# At2g20920 ((thale cress) hypothetical protein), Arabidopsis thaliana [AT2G20920]

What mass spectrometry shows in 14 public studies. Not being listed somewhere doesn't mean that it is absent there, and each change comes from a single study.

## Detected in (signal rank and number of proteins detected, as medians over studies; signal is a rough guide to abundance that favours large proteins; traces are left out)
- seedling | rank 1800 of 4700 (5 studies, 1600 to 4400)
- leaf | rank 1700 of 3400 (2 studies, 1700 to 1800)
- whole plant | rank 3200 of 4600 (3 studies, 2200 to 4900)

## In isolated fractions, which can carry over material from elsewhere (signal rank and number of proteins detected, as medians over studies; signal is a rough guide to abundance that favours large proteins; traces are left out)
- shoot, thylakoids | rank 270 of 2600 (1 study)
- leaf, thylakoid membranes | rank 390 of 1600 (2 studies, 330 to 450)

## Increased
- light-grown vs dark-grown, in Arabidopsis thaliana cell suspension cultures: 1.9x (n=4)

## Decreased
- pNHP1 line vs wild type, in leaves of 28-day-old Arabidopsis thaliana plants: 1.9x (n=3)
- pNHP2 line vs wild type, in leaves of 28-day-old Arabidopsis thaliana plants: 4.1x (n=3)
- 150 mM NaCl for 2 days vs untreated, in Col-0, in seedlings of Arabidopsis thaliana Col-0: 2.1x (n=3)